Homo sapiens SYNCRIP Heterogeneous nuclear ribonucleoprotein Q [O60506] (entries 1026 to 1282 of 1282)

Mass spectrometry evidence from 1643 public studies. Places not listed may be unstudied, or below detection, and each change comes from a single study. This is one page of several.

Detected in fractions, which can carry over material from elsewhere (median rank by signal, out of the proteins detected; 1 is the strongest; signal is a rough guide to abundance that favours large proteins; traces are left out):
HEK293F cells, cytosol  #320 of 2900 (1 study)
BEAS-2B cells, cytoplasm  #380 of 3800 (1 study)
NCCIT cells, membranes  #360 of 3400 (1 study)
SH-SY5Y cells, extracellular neuromelanin-like granules  #260 of 1900 (1 study)
MDA-MB-231 cells, nucleus  #420 of 4600 (1 study)
Huh7 cells, culture medium  #230 of 1400 (1 study)
endothelial cells, soluble fraction  #140 of 530 (1 study)
MDA-MB-231 cells, sheddome supernatant  #280 of 2100 (1 study)
stem cells from human exfoliated deciduous teeth, culture medium  #290 of 2100 (1 study)
ASC52telo cells, extracellular vesicles  #390 of 3700 (1 study)
U937 cells, culture medium  #290 of 2100 (1 study)
IMR-90 cells, insoluble fraction  #540 of 7300 (1 study)
iPSC-derived cortical neurons, insoluble fraction  #360 of 3200 (1 study)
THP-1 macrophages, culture medium  #220 of 1200 (2 studies, 220 to 230)
HEK293 cells, soluble fraction  #430 of 4300 (1 study)
HEK293 cells, mitochondria  #370 of 3100 (6 studies, 290 to 1000)
Huh7 cells, cytoplasm  #500 of 5700 (1 study)
IMR-90 cells, soluble fraction  #550 of 7100 (1 study)
HT-29 cells, extracellular vesicles  #320 of 2300 (1 study)
HEK293T cells, extracellular vesicles  #440 of 4200 (1 study)
BxPC-3 cells, culture medium  #340 of 2600 (1 study)
iPSC-derived cardiac fibroblast matrix, decellularized extracellular matrix  #520 of 5700 (1 study)
HCC4018 cells, culture medium  #260 of 1500 (1 study)
HS-5 cells, culture medium  #300 of 1900 (1 study)
Ewing sarcoma xenograft tumors, plasma membrane (Homo sapiens with Mus musculus)  #300 of 1800 (1 study)
RS4;11 cells, cell surface  #360 of 2600 (1 study)
breast cancer bone metastatic cells, Dact1 condensates  #230 of 1100 (1 study)
U2OS cells, microtubule-enriched residue  #370 of 2800 (1 study)
aorta, whole extract  #320 of 2000 (1 study)
angular gyrus, sarkosyl-insoluble fraction  #620 of 7500 (1 study)
SH-SY5Y cells, cell surface  #350 of 2300 (1 study)
BEL-1 cells, cell surface  #370 of 2300 (1 study)
HaCaT cells, culture medium  #260 of 1100 (1 study)
H2228 cells, culture medium  #280 of 1300 (1 study)
HepG2 cells, mitochondria  #320 of 1700 (1 study)
16HBE14o- cells, microvesicles (Homo sapiens with Mycobacteroides abscessus)  #520 of 4500 (1 study)
adipocytes, mitochondria  #350 of 2000 (1 study)
K562 cells, lysosomes  #490 of 3700 (1 study)
H1975 cells, culture medium  #280 of 1200 (1 study)
BV-173 cells, cell surface  #410 of 2500 (1 study)
trophectoderm stem cells, extracellular vesicles  #390 of 2300 (1 study)
Jurkat cells, extracellular vesicles  #460 of 3100 (2 studies, 370 to 540)
retina, extracellular vesicles  #300 of 1300 (1 study)
PNT2 cells, membranes  #460 of 3000 (1 study)
U2OS cells, mitochondrial membranes  #500 of 3600 (1 study)
myotubes, culture medium  #420 of 2500 (1 study)
iPSC-derived astrocytes, extracellular vesicles  #500 of 3600 (1 study)
skin, cellular extract  #320 of 1500 (1 study)
H522 cells, culture medium  #300 of 1300 (1 study)
H3255 cells, culture medium  #250 of 840 (1 study)
HCC4011 cells, culture medium  #250 of 850 (1 study)
virions (Zaire ebolavirus with Homo sapiens)  #490 of 3300 (1 study)
SUP-B15 cells, cell surface  #420 of 2300 (1 study)
NCI-H358 tumoroids, extracellular matrix extract  #440 of 2500 (1 study)
bronchial epithelial cells, mucus  #550 of 4000 (1 study)
SH-SY5Y cells, plasma membrane  #600 of 4600 (1 study)
nasal epithelial cells, mucus  #560 of 4000 (1 study)
fibroblasts, cytosol  #700 of 6100 (1 study)
cancer-associated myofibroblasts, culture medium  #280 of 1000 (1 study)
MDA-MB-231 cells, cytosol  #590 of 4200 (1 study)
HBEC34-KT cells, culture medium  #340 of 1400 (1 study)
retina, lysis buffer extract  #610 of 4400 (1 study)
umbilical vein endothelial cells, mitochondria (Homo sapiens with Acinetobacter baumannii)  #460 of 2600 (1 study)
brain microvascular endothelial cells, extracellular vesicles (Homo sapiens with Escherichia coli)  #320 of 1200 (1 study)
keratinocytes, culture medium  #370 of 1600 (1 study)
NCI-H358 cells in decellularized lung scaffold, extracellular matrix extract (Homo sapiens with Rattus norvegicus)  #500 of 3000 (1 study)
Jurkat cells, SMA-resistant membranes  #360 of 1500 (1 study)
dermal fibroblasts, extracellular matrix  #350 of 1400 (1 study)
adipocytes, culture medium  #370 of 1600 (1 study)
pancreatic cancer cell lines, cell surface  #560 of 3600 (1 study)
HCT116 cells, extracellular vesicles  #400 of 1800 (1 study)
frontal cortex, sarkosyl-insoluble fraction  #440 of 2100 (1 study)
KOPN-8 cells, cell surface  #440 of 2100 (1 study)
NB-EBC1 cells, plasma membrane  #690 of 5000 (1 study)
LAPC-4 cells, extracellular vesicles  #750 of 5600 (1 study)
HIPEC cells, extracellular vesicles  #470 of 2200 (1 study)
HAP1 cells, mitochondria  #520 of 2700 (1 study)
fibroblasts, cytosol (Homo sapiens with Murine respirovirus)  #770 of 5900 (1 study)
myoblasts, membranes  #550 of 3000 (1 study)
SEM cells, cell surface  #490 of 2400 (1 study)
HUVEC, extracellular matrix deposit  #420 of 1700 (1 study)
colorectal cancer organoids, culture medium  #620 of 3700 (1 study)
HIPEC cells, extracellular vesicles (Homo sapiens with Human betaherpesvirus 5)  #490 of 2300 (1 study)
SH-SY5Y cells, mitochondria  #570 of 3000 (1 study)
HCT116 cells, mitochondria  #550 of 2700 (1 study)
neutrophils, cytosol  #410 of 1500 (1 study)
cerebral cortex, synaptoneurosomes  #780 of 5400 (1 study)
pancreatic cancer cell lines, culture medium  #450 of 1800 (1 study)
brain microvessels, microvessels  #430 of 1600 (1 study)
NLF cells, plasma membrane  #710 of 4300 (1 study)
MHCCLM3 cells, extracellular vesicles  #420 of 1500 (1 study)
WI-26 fibroblasts, culture medium  #490 of 2000 (1 study)
MDA-MB-231 cells, extracellular vesicles  #460 of 1800 (1 study)
IMR-5 cells, plasma membrane  #740 of 4500 (1 study)
Man-13 embryonic stem cells, culture medium  #530 of 2300 (1 study)
EBV B lymphoblastoid cells, cell surface  #580 of 2700 (1 study)
induced pluripotent stem cells, culture medium  #450 of 1600 (1 study)
SK-N-BE(2)-C cells, plasma membrane  #790 of 4900 (1 study)
RKO cells, culture medium  #530 of 2200 (1 study)
neuroblastoma xenograft, plasma membrane  #750 of 4300 (1 study)
PANC-1 cells, extracellular vesicles  #580 of 2500 (1 study)
virions (Human betaherpesvirus 5 with Homo sapiens)  #550 of 2300 (2 studies, 510 to 590)
TOM-1 cells, cell surface  #560 of 2300 (1 study)
K562 cells, lysosomal insoluble fraction  #710 of 3600 (1 study)
spinal cord, synaptoneurosomes  #890 of 5500 (1 study)
vascular smooth muscle cells, extracellular vesicles  #740 of 3900 (1 study)
HEK293T cells, lysosomes  #630 of 2700 (1 study)
C91/PL cells, virions (Homo sapiens with Human T-lymphotropic virus 1)  #550 of 2100 (1 study)
RPMI 8226 cells, cell surface  #600 of 2400 (1 study)
HPDE cells, culture medium  #550 of 2000 (1 study)
retina, RIPA buffer extract  #850 of 4600 (1 study)
K562 cells, mitochondria  #720 of 3100 (1 study)
HEK293T cells, mitochondria  #690 of 2800 (2 studies, 530 to 850)
retinal pigment epithelium, mitochondria-enriched fraction  #840 of 4100 (1 study)
induced pluripotent stem cells, mitochondria-enriched membranes  #760 of 3300 (1 study)
liver, microsomes  #820 of 3800 (1 study)
SK-N-AS cells, plasma membrane  #870 of 4400 (1 study)
apoptotic bodies, extracellular vesicles  #630 of 2200 (1 study)
blood plasma, depleted of abundant proteins  #790 of 3500 (2 studies, 630 to 950)
metastatic melanoma tissue, extracellular vesicles  #1000 of 6000 (1 study)
plasma cells, cell surface  #810 of 3500 (1 study)
liver, RIPA-soluble fraction  #650 of 2200 (1 study)
hippocampus, RIPA buffer extract  #920 of 4200 (1 study)
HEK293 cells, culture medium  #730 of 2500 (1 study)
L363 cells, cell surface  #790 of 3000 (1 study)
hippocampus, lysis buffer extract  #1000 of 4300 (1 study)
liver, low-speed pellet  #930 of 3600 (1 study)
NBL-S cells, plasma membrane  #1100 of 4800 (1 study)
MM.1S cells, cell surface  #860 of 2900 (1 study)
cerebral cortex, microvessels  #1200 of 6100 (1 study)
fibroblasts, mitochondria-enriched membranes  #890 of 3100 (1 study)
white matter, extracellular vesicles  #960 of 3500 (1 study)
A549 cells, early endosomes (Homo sapiens with Influenza A virus)  #1400 of 7400 (1 study)
A549 cells, late endosomes (Homo sapiens with Influenza A virus)  #1700 of 7200 (1 study)

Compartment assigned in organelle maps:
nucleus  U2OS cells, NCI-H1568 cells, NCI-H1975 cells, NCI-H2009 cells, NCI-H727 cells, HCT116 cells
dense cytosol  MRC-5 cells, fibroblasts
high-density nucleosol, including ribosome  HCC827 cells, MCF7 cells, NCI-H322 cells, U251 cells

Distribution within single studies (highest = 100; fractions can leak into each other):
HT-29 cells 100, induced pluripotent stem cells 83, RKO cells 56
REH cells cell surface 100, RS4;11 cells cell surface 38, SUP-B15 cells cell surface 33, BV-173 cells cell surface 32, down to EBV B lymphoblastoid cells cell surface 18
A375 cells 100, RPMI-7951 cells 98, G-361 cells 59, SK-MEL-1 cells 52, down to SH-4 cells 47
REH cells 100, COG-LL-402h cells 90, P12-ICHIKAWA cells 88, MOLT-13 cells 86, down to Jurkat cells 33
SU.86.86 cells 100, KYSE-270 cells 51, COR-L24 cells 37, TT cells 30
cerebral cortex 100, medial ganglionic eminence 72, lateral ganglionic eminence 67, dorsal subventricular zone 65, down to subplate 34
PNT2 cells membranes 100, SK-BR-3 cells membranes 35, Caco-2 cells membranes 9
fractions of trophectoderm stem cells: nanovesicles 100, whole 82, extracellular vesicles 32
HCT116 cells 100, RPE1 cells 84, HEK293T cells 61, U2OS cells 52
SW1990 cells 100, MIA PaCa-2 cells 63, AsPC-1 cells 52, HPAC cells 42, down to PANC-1 cells 30
ES-2 cells 100, IGROV1 cells 82, NIH:OVCAR-3 cells 77, CaOV3 cells 76, down to OVSAHO cells 50
bone marrow reticulocytes 100, reticulocytes 23, red blood cells 6
fractions of neural stem cells: nucleus 100, cytosol 27, whole 24
MCF10A cells 100, BT-549 cells 93, MDA-MB-231 cells 44
fractions of HEK293T cells: microsomes 100, whole 58, REEP5-positive ER membrane vesicles 25
fractions of HEK293T cells: microsomes 100, whole 47, SEC61b-positive ER membrane vesicles 32
fractions of aorta: whole extract 100, anion exchange late peak 62, anion exchange early peak 49
fractions of aorta: heparin cation exchange peak 100, whole extract 17, anion exchange late peak 3
fractions of MDA-MB-231 cells: blebbisomes 100, large extracellular vesicles 61, motile vesicles 52, small extracellular vesicles 48

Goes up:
human 22Rv1 prostate cancer cells; PeS-9 (4 µM, 48 h) vs DMSO vehicle: 1.6x (n=3)
primary B cells isolated from human peripheral blood and cultured; EBV infection (2 days) vs uninfected: 1.4x (n=3)
primary B cells isolated from human peripheral blood and cultured; EBV infection (4 days) vs uninfected: 1.7x (n=3)
primary B cells isolated from human peripheral blood and cultured; EBV infection (7 days) vs uninfected: 1.6x (n=3)
primary B cells isolated from human peripheral blood and cultured; EBV infection (14 days) vs uninfected: 1.5x (n=3)
primary B cells isolated from human peripheral blood and cultured; EBV infection (28 days) vs uninfected: 1.6x (n=3)
large extracellular vesicles isolated from blood plasma of healthy adults; 7 days storage vs immediate processing, citrate tube: 4.3x (n=3)
human bone marrow reticulocytes vs human circulating reticulocytes isolated from peripheral blood; bone marrow (immature) reticulocytes vs circulating reticulocytes: 4.3x (n=4)
polysomes isolated from human Huh7 cells; poliovirus (4 h) vs mock: 2.2x (n=3)
small extracellular vesicles from the supernatant of human iPSC-derived astrocytes; JC polyomavirus infection (day 14) vs mock infection: 1.6x (n=4)
small extracellular vesicles from the supernatant of human iPSC-derived astrocytes; JC polyomavirus infection (day 21) vs mock infection: 1.9x (n=4)
small extracellular vesicles from the supernatant of human iPSC-derived astrocytes; JC polyomavirus infection (day 28) vs mock infection: 2.1x (n=4)
human Ff-I01 iPSCs differentiated into hepatocyte-like cells in 2D culture; day 4 of differentiation vs day 0 iPSCs: 1.3x (n=2)
human K029A melanoma cells; chronic BRAF-inhibitor resistant vs parental, both DMSO-treated: 1.7x (n=3)
formalin-fixed paraffin-embedded kidney transplant biopsies from patients; polyomavirus BK nephropathy vs stable graft function control: 2.8x (n=5, technical repeats)
liver tissue of hepatocellular carcinoma patients; hepatocellular carcinoma tumor vs matched adjacent non-tumor tissue: 1.6x (n=8)
surgically resected lung tissue from lung adenocarcinoma patients; lung adenocarcinoma vs matched adjacent normal lung: 1.6x (n=22)
airway cells laser-microdissected from human lung tissue sections; fibrotic uninvolved airways vs non-fibrotic control airways: 1.6x (n=6)
airway cells laser-microdissected from human lung tissue sections; fibrotic honeycomb airways vs non-fibrotic control airways: 1.6x (n=6)
early-stage non-small cell lung cancer tumours; large cell neuroendocrine carcinoma vs adenocarcinoma: 1.4x (n=10)
human MIA PaCa-2 pancreatic cancer cells; JPH203 vs untreated: 1.3x (n=3)
laser-microdissected cells from formalin-fixed prostate tissue of a patient with signet ring cell carcinoma; signet ring carcinoma cells vs non-cancerous epithelial cells: 1.5x (n=3)
skin biopsies of human volunteers and psoriasis patients; psoriatic lesional skin vs healthy skin: 2.4x (n=5)
skin biopsies of human volunteers and psoriasis patients; lesional vs normally looking skin of psoriasis patients: 2.2x (n=5)
formalin-fixed paraffin-embedded soft tissue sarcoma tumours from patients; synovial sarcoma vs undifferentiated pleomorphic sarcoma: 1.6x (n=8)
urothelial bladder cancer tissue from patients; stage T2-T3 grade 3 vs stage Ta grade 1 tumours: 1.7x (n=6)

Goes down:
human 22Rv1 prostate cancer cells vs human RWPE-1 benign prostate epithelial cells; 22Rv1 prostate cancer cells vs benign RWPE-1 cells, both in MEM: 2.1x (n=3)
human ALL-SIL T-cell acute lymphoblastic leukemia cells; triciribine (6 h) vs DMSO (6 h): 1.3x (n=4)
primary human brain microvascular endothelial cells; paraquat (100 µM, 24 h) vs untreated: 1.6x (n=3)
chronically stimulated human primary CD8+ T cells expanded in culture; TWS119 (7 µmol/L) vs DMSO: 1.7x (n=3)
cortical neurons differentiated from human induced pluripotent stem cells vs neural progenitor cells differentiated from human induced pluripotent stem cells; neurons vs neural progenitor cells: 1.6x (n=6)
10-week cortical organoids differentiated from human induced pluripotent stem cells vs human induced pluripotent stem cells (UCLiOO017-A-1 line); cortical organoids (BrainPhys medium) vs undifferentiated iPSCs: 1.7x (n=3)
human neocortex-derived neuroepithelial stem cell cultures; 90 days of differentiation vs undifferentiated stem cells: 1.6x (n=3)
esophageal biopsies from humans; Barrett's esophagus vs normal esophagus: 2.4x (n=5)
human HCC827 lung adenocarcinoma cells; gefitinib-resistant HCC827/GR vs parental HCC827: 2.9x (n=3)
urea-soluble insoluble fraction of human HEK293 cells transfected with huntingtin exon 1 constructs; Httex1 72Q vs Httex1 16Q: 1.8x (n=3)
urea-soluble insoluble fraction of human HEK293 cells transfected with huntingtin exon 1 constructs; Httex1 72Q-GFP vs GFP alone: 1.7x (n=3)
human HEK293T cells; cysteine-free medium vs complete medium (24 h): 1.6x (n=4)
human HepG2 cells; simvastatin (25 µM, 48 h) vs vehicle control: 2.3x (n=3, technical repeats)
human hTERT RPE-1 retinal pigment epithelial cells; ionizing radiation-induced senescence vs proliferating cells: 1.7x (n=4)
H9 human embryonic stem cells differentiating into induced neurons by NGN2 induction; day 2 vs day 0 of neuronal differentiation: 1.4x (n=2)
H9 human embryonic stem cells differentiating into induced neurons by NGN2 induction; day 4 vs day 0 of neuronal differentiation: 1.5x (n=2)
H9 human embryonic stem cells differentiating into induced neurons by NGN2 induction; day 6 vs day 0 of neuronal differentiation: 1.6x (n=2)
H9 human embryonic stem cells differentiating into induced neurons by NGN2 induction; day 8 vs day 0 of neuronal differentiation: 1.6x (n=2); this study has 2 more such comparisons
human iPSC-derived NGN2-induced glial-free excitatory neurons (igNeurons) differentiated from iPSCs; 9 days of differentiation vs undifferentiated iPSCs: 2.1x (n=3)
human iPSC-derived NGN2-induced glial-free excitatory neurons (igNeurons) differentiated from iPSCs; day 40 neurons vs undifferentiated iPSCs: 3.1x (n=3)
human iPSC-derived cardiomyocytes; day 60 vs day 5 of maturation, wild type: 2.1x (n=3)
human iPSC-derived cardiomyocytes; day 60 vs day 5 of maturation, cTnC D65A mutant: 2.5x (n=3)
human KOLF2.1J iPSCs differentiated into neurons in culture; day 21 of neuronal differentiation vs undifferentiated iPSCs: 1.6x (n=5)
lysosomes isolated by Lyso-IP from human K562 CRISPRi cells (total lysosomal extract); MYLIP knockdown vs non-targeting control: 1.3x (n=3)
lysosomes isolated by Lyso-IP from human K562 CRISPRi cells (total lysosomal extract); ATP6V1E1 knockdown vs non-targeting control: 1.7x (n=3)
immortalized human KM155C25 skeletal muscle satellite cells; differentiation day 3 (72 h) vs proliferating myoblasts (day -1): 1.3x (n=3)
immortalized human KM155C25 skeletal muscle satellite cells; differentiation day 4 (96 h) vs proliferating myoblasts (day -1): 1.3x (n=3)
human LNCaP prostate cancer cells vs human RWPE-1 benign prostate epithelial cells; LNCaP prostate cancer cells vs benign RWPE-1 cells, both in MEM: 2x (n=3)
human MDA-MB-231 breast cancer cells; palbociclib (7 days) vs DMSO, in serum-containing medium: 1.6x (n=2)
human MDA-MB-231 breast cancer cells; palbociclib (7 days) vs DMSO, serum-free medium for the last 24 h: 1.5x (n=3)
human MDA-MB-231 breast cancer cells vs human MCF-10A breast epithelial cells; MDA-MB-231 triple-negative breast cancer cells vs non-tumorigenic MCF-10A cells: 2.3x (n=9)
human PaTu-8902 pancreatic cancer cells; 500 nM brequinar (7 days) vs DMSO: 1.3x (n=3)
human PaTu-8902 pancreatic cancer cells; 5 uM brequinar (7 days) vs DMSO: 1.3x (n=3)
human PC3 prostate cancer cells vs human RWPE-1 benign prostate epithelial cells; PC3 prostate cancer cells vs benign RWPE-1 cells, both in MEM: 1.9x (n=3)
human erythrocytes isolated from peripheral blood vs human circulating reticulocytes isolated from peripheral blood; erythrocytes vs circulating reticulocytes: 3.6x (n=4)
human ReNcell neural stem cells differentiated into neurons; day 8 vs day 0 of neuronal induction, 2D culture: 1.5x (n=2)
human ReNcell neural stem cells differentiated into neurons; day 18 vs day 0 of neuronal induction, 2D culture: 1.6x (n=2)
human ReNcell neural stem cells differentiated into neurons; day 8 vs day 0 of neuronal induction, 3D culture: 1.4x (n=2)
human ReNcell neural stem cells differentiated into neurons; day 18 vs day 0 of neuronal induction, 3D culture: 1.6x (n=2)
DNA-cross-linked proteins purified (PxP) from human RPE1 cells; 6 h recovery vs no recovery after 1.75 mM formaldehyde, wild type: 4.1x (n=3)
DNA-cross-linked proteins purified (PxP) from human RPE1 cells; 6 h recovery vs no recovery after 1.75 mM formaldehyde, CSB knockout: 4.4x (n=3)
tumour interstitial fluid from human skin tumour biopsies; squamous cell carcinoma vs basal cell carcinoma: 1.7x (n=7)
human WI-38 fibroblast cells; aging vs control: 1.6x

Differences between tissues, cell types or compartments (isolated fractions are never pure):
guanidine-HCl extracts of thoracic aortic aneurysm tissue from patients; anion exchange early peak vs protein extract: 1.9x lower (n=3)
guanidine-HCl extracts of thoracic aortic aneurysm tissue from patients; anion exchange late peak vs protein extract: 4.2x lower (n=4)
Homo sapiens cultured cells; nucleus vs cytoplasm in mock-infected cells: 11x higher (n=4)
conditioned medium of human DiFi colorectal cancer cells; supermeres vs extracellular vesicle pellet, 2D culture: 2.6x higher (n=3)
Homo sapiens foreskin fibroblasts; nuclear vs cytoplasmic fraction, mock-infected: 5.1x higher (n=3)
Homo sapiens hCMEC/D3 cells; plasma membrane vs crude membrane in hCMEC/D3 cells: 1.6x lower (n=3)
Homo sapiens HEK293F cells; nuclear fraction vs cytoplasmic fraction: 3.7x higher (n=4)
human HEK293T cells expressing cleavable epitope-tagged REEP5; microsomes vs cell lysate: 1.7x higher (n=3)
human HEK293T cells expressing cleavable epitope-tagged SEC61b; microsomes vs cell lysate: 2x higher (n=3)
sorted cells of the IDH1-mutant astrocytoma-derived line LGG275 after growth factor withdrawal; CD44-negative GLAST-negative oligodendrocyte-like cells vs CD44-positive GLAST-positive astrocyte-like cells: 1.7x higher (n=3)
Homo sapiens; liver sinusoidal endothelial cells vs hepatocytes: 1.7x higher (n=3)
Homo sapiens; low-density vs normal-density neutrophils, both after surgery: 3.1x higher (n=4)
human neural stem cells; nucleus vs whole cell input: 4x higher (n=4)
human neural stem cells; nucleus vs cytosol: 3.6x higher (n=4)
Homo sapiens; islets vs exocrine tissue, non-pregnant: 1.6x lower (n=6)
Homo sapiens; RKO cells vs iPSCs: 1.5x lower (n=3)
formalin-fixed paraffin-embedded mid-gestation human fetal brain tissue (14-16 gestational weeks); spinal cord vs cerebral cortex: 2.7x lower (n=6)
human SW480 colorectal cancer cells; small extracellular vesicles vs cell lysate: 7.4x lower (n=3)
human SW480 colorectal cancer cells; large extracellular vesicles vs cell lysate: 4.6x lower (n=3)
human SW620 colorectal cancer cells; small extracellular vesicles vs cell lysate: 40x lower (n=3)
human SW620 colorectal cancer cells; large extracellular vesicles vs cell lysate: 6.1x lower (n=3)
human SW620 colorectal cancer cells; small membrane-bound remnants vs cell lysate: 1.7x lower (n=3)
Homo sapiens trophectoderm stem cells; extracellular vesicles vs whole cell lysate: 2.4x lower (n=6)

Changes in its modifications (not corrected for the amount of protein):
K297 acetylation (O60506): human HAP1 cells; HDAC3 knockout with catalytically inactive HDAC3 vs wild type: 1.3x lower (n=3)
S116 phosphorylation (O60506): human PANC-1 pancreatic carcinoma cells; vvDD-IL2 vaccinia virus infection vs mock: 7.8x higher (n=4)
S159 phosphorylation (O60506): human NCI-H358 lung cancer cells; MRTX1257 (72 h) vs DMSO: 1.5x lower (n=4)
S159 phosphorylation (O60506): human ML-1 cells; 10% serum (10 min) vs untreated: 1.9x lower (n=4)
S575 phosphorylation (O60506): human PANC-1 pancreatic carcinoma cells; vvDD-IL2 vaccinia virus infection vs mock: 2.1x higher (n=4)
S587 phosphorylation (O60506): human PANC-1 pancreatic carcinoma cells; vvDD-IL2 vaccinia virus infection vs mock: 1.5x higher (n=4)
S601 phosphorylation (O60506): human PANC-1 pancreatic carcinoma cells; vvDD-IL2 vaccinia virus infection vs mock: 2.2x higher (n=4)
T348 phosphorylation (O60506): human pancreatic ductal adenocarcinoma cells; copanlisib (24 h) vs vehicle control (24 h): 1.8x higher (n=3)
T348 phosphorylation (O60506): human pancreatic ductal adenocarcinoma cells; copanlisib plus subasumstat (24 h) vs vehicle control (24 h): 1.8x higher (n=3)